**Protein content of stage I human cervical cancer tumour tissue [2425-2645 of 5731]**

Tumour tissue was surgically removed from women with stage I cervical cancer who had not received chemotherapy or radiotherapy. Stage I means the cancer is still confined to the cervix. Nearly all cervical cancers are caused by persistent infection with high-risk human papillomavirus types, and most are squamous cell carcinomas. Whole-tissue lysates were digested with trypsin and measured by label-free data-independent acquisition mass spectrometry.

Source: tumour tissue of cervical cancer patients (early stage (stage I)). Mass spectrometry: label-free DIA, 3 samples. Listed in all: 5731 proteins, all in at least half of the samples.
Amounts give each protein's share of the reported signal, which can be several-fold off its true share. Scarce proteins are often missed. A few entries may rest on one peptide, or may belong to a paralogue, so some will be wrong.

| rank | gene | amount (ppm) |
| --- | --- | --- |
| 2425 | MPG | 43 |
| 2426 | RHEB | 43 |
| 2427 | ABCD3 | 43 |
| 2428 | PRPSAP1 | 42 |
| 2429 | UBE2V2 | 42 |
| 2430 | CCAR1 | 42 |
| 2431 | IVD | 42 |
| 2432 | THOP1 | 42 |
| 2433 | AGO1 | 42 |
| 2434 | FMNL2 | 42 |
| 2435 | MYCBP | 42 |
| 2436 | ITGA2 | 42 |
| 2437 | KANK2 | 42 |
| 2438 | COMMD9 | 42 |
| 2439 | ENSG00000164904 | 42 |
| 2440 | PTPN6 | 42 |
| 2441 | GYS1 | 42 |
| 2442 | RGS10 | 42 |
| 2443 | SF3A2 | 42 |
| 2444 | BCKDHB | 42 |
| 2445 | TSC22D1 | 42 |
| 2446 | CDIPT | 42 |
| 2447 | AAMDC | 42 |
| 2448 | QKI | 42 |
| 2449 | GLB1 | 42 |
| 2450 | PPP6C | 42 |
| 2451 | FAM114A2 | 42 |
| 2452 | RRAS2 | 42 |
| 2453 | COL7A1 | 42 |
| 2454 | CDA | 42 |
| 2455 | TMEM167A | 42 |
| 2456 | PYM1 | 42 |
| 2457 | PFKFB2 | 42 |
| 2458 | PURB | 42 |
| 2459 | THNSL1 | 42 |
| 2460 | GPR4 | 42 |
| 2461 | PPP3R1 | 42 |
| 2462 | STX6 | 42 |
| 2463 | EFEMP2 | 42 |
| 2464 | STAT2 | 42 |
| 2465 | GATD1 | 42 |
| 2466 | PSME3 | 42 |
| 2467 | NOP2 | 42 |
| 2468 | SORBS1 | 42 |
| 2469 | RAB31 | 42 |
| 2470 | CREG1 | 42 |
| 2471 | TNPO3 | 41 |
| 2472 | CASP4 | 41 |
| 2473 | EPB41L1 | 41 |
| 2474 | BRIX1 | 41 |
| 2475 | DNAJC5 | 41 |
| 2476 | TMX4 | 41 |
| 2477 | MRPL46 | 41 |
| 2478 | PRPF31 | 41 |
| 2479 | ERLIN1 | 41 |
| 2480 | POLE | 41 |
| 2481 | REXO2 | 41 |
| 2482 | TIMM10 | 41 |
| 2483 | COL4A2 | 41 |
| 2484 | RBX1 | 41 |
| 2485 | RBM15 | 41 |
| 2486 | MLEC | 41 |
| 2487 | SMARCA4 | 41 |
| 2488 | SMS | 41 |
| 2489 | MAOA | 41 |
| 2490 | IPO9 | 41 |
| 2491 | MRPS22 | 41 |
| 2492 | SEPHS1 | 41 |
| 2493 | CMC1 | 41 |
| 2494 | SARS2 | 41 |
| 2495 | KGD4 | 41 |
| 2496 | XPOT | 41 |
| 2497 | LMO7 | 41 |
| 2498 | LBR | 41 |
| 2499 | PPIF | 41 |
| 2500 | CPT1A | 41 |
| 2501 | MECP2 | 41 |
| 2502 | GLRX5 | 41 |
| 2503 | LAMB1 | 41 |
| 2504 | IGHV1-18 | 41 |
| 2505 | DHRS7 | 41 |
| 2506 | PERP | 40 |
| 2507 | AQP3 | 40 |
| 2508 | BAG6 | 40 |
| 2509 | CPOX | 40 |
| 2510 | TTN | 40 |
| 2511 | FNTA | 40 |
| 2512 | HCFC1 | 40 |
| 2513 | EXOSC4 | 40 |
| 2514 | NAE1 | 40 |
| 2515 | BCAS2 | 40 |
| 2516 | HLTF | 40 |
| 2517 | SDHC | 40 |
| 2518 | MAGT1 | 40 |
| 2519 | CDC42EP4 | 40 |
| 2520 | FAM114A1 | 40 |
| 2521 | YTHDF3 | 40 |
| 2522 | GMDS | 40 |
| 2523 | TRIR | 40 |
| 2524 | GBE1 | 40 |
| 2525 | IRF2BP2 | 40 |
| 2526 | UBQLN2 | 40 |
| 2527 | CYBA | 40 |
| 2528 | SLC44A1 | 40 |
| 2529 | TBCC | 40 |
| 2530 | LYPD3 | 40 |
| 2531 | CD248 | 39 |
| 2532 | TUBG1 | 39 |
| 2533 | CD163 | 39 |
| 2534 | DRG1 | 39 |
| 2535 | AHCTF1 | 39 |
| 2536 | RPL36AL/RPL36A | 39 |
| 2537 | TRAPPC3 | 39 |
| 2538 | ARHGEF16 | 39 |
| 2539 | SMNDC1 | 39 |
| 2540 | AK4 | 39 |
| 2541 | NCBP1 | 39 |
| 2542 | PRKAA1 | 39 |
| 2543 | SLC25A12 | 39 |
| 2544 | SIAE | 39 |
| 2545 | TLE3 | 39 |
| 2546 | SMAD3 | 39 |
| 2547 | U2SURP | 39 |
| 2548 | KRT76 | 39 |
| 2549 | ENSG00000164163 | 39 |
| 2550 | SMN1 | 39 |
| 2551 | MRPL22 | 39 |
| 2552 | APBA1 | 39 |
| 2553 | DIS3 | 39 |
| 2554 | C11orf68 | 39 |
| 2555 | CRK | 39 |
| 2556 | AKAP12 | 39 |
| 2557 | LYRM7 | 39 |
| 2558 | POLR2C | 39 |
| 2559 | MAN2A1 | 39 |
| 2560 | ISLR | 39 |
| 2561 | CAP2 | 39 |
| 2562 | GPC1 | 39 |
| 2563 | COPS2 | 39 |
| 2564 | TTC1 | 38 |
| 2565 | CARM1 | 38 |
| 2566 | ENSG00000224916 | 38 |
| 2567 | NR2C2AP | 38 |
| 2568 | POLE3 | 38 |
| 2569 | STING1 | 38 |
| 2570 | LAMA4 | 38 |
| 2571 | MSH3 | 38 |
| 2572 | WBP11 | 38 |
| 2573 | GALNT2 | 38 |
| 2574 | ATG3 | 38 |
| 2575 | TTLL11 | 38 |
| 2576 | SMU1 | 38 |
| 2577 | CD82 | 38 |
| 2578 | OPA1 | 38 |
| 2579 | UBL5 | 38 |
| 2580 | IL1RN | 38 |
| 2581 | RUSF1 | 38 |
| 2582 | ADAM10 | 38 |
| 2583 | PAPSS1 | 38 |
| 2584 | IL18 | 38 |
| 2585 | SERPINB13 | 38 |
| 2586 | CPT2 | 38 |
| 2587 | RSRC2 | 38 |
| 2588 | USP9X | 38 |
| 2589 | RAB6C/RAB6D | 38 |
| 2590 | NIF3L1 | 38 |
| 2591 | ENSG00000196924 | 38 |
| 2592 | STAT6 | 38 |
| 2593 | CD53 | 38 |
| 2594 | NUP210 | 38 |
| 2595 | HERC4 | 38 |
| 2596 | SNX9 | 38 |
| 2597 | SNCA | 38 |
| 2598 | EXOSC9 | 38 |
| 2599 | PPM1G | 38 |
| 2600 | MAPRE3 | 38 |
| 2601 | IGHV4-28 | 38 |
| 2602 | PBDC1 | 38 |
| 2603 | SEPTIN8 | 38 |
| 2604 | KLHL22 | 38 |
| 2605 | LEMD2 | 38 |
| 2606 | CLUH | 38 |
| 2607 | ACOT2/ACOT1 | 38 |
| 2608 | GCLC | 38 |
| 2609 | MFSD10 | 38 |
| 2610 | SCRN1 | 38 |
| 2611 | LAMTOR3 | 38 |
| 2612 | DAP3 | 37 |
| 2613 | LZTFL1 | 37 |
| 2614 | POLR1C | 37 |
| 2615 | RPS6KA3 | 37 |
| 2616 | ENSG00000173821 | 37 |
| 2617 | KRTCAP2 | 37 |
| 2618 | TIMM50 | 37 |
| 2619 | S100A12 | 37 |
| 2620 | C17orf75 | 37 |
| 2621 | ERI3 | 37 |
| 2622 | PYCR3 | 37 |
| 2623 | SYBU/SNPH | 37 |
| 2624 | BOD1L1 | 37 |
| 2625 | LBP | 37 |
| 2626 | CTNNBIP1 | 37 |
| 2627 | ENY2 | 37 |
| 2628 | NEK9 | 37 |
| 2629 | C1orf122 | 37 |
| 2630 | MAP3K20 | 37 |
| 2631 | POFUT1 | 37 |
| 2632 | SIRPB1/SIRPA | 37 |
| 2633 | APPL1 | 37 |
| 2634 | KYNU | 37 |
| 2635 | TRMT112 | 37 |
| 2636 | TMPPE | 37 |
| 2637 | SF3B4 | 37 |
| 2638 | IFT25 | 37 |
| 2639 | DDX19A | 37 |
| 2640 | MAVS | 37 |
| 2641 | PKHD1L1 | 37 |
| 2642 | MRC1 | 37 |
| 2643 | IDH3G | 37 |
| 2644 | LRRFIP1 | 37 |
| 2645 | SMPD4 | 37 |